Title: RE03721p (Timm29), Drosophila melanogaster

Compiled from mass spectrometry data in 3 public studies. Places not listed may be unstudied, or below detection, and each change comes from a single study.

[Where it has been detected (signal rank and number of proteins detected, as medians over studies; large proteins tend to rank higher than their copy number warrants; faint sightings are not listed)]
larva | no. 2300 of 5000 (1 study)
testis | no. 3100 of 5700 (1 study)
prepupa | no. 3900 of 6900 (1 study)

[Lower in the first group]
dissected guts of adult male Drosophila melanogaster; P. entomophila infection (16 h) vs uninfected: 2x (n=5)
dissected guts of adult female Drosophila melanogaster; P. entomophila infection (16 h) vs uninfected: 2.2x (n=5)